## Histidyl-tryptophan

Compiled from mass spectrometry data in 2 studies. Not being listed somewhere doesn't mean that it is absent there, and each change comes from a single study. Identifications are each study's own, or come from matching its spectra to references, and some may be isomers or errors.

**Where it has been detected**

* plant tissue (Astragalus membranaceus)  1 study
* blood plasma (Homo sapiens)  1 study
* plant tissue (Manihot esculenta)  1 study
* mixed tissues (Oryza sativa)  1 study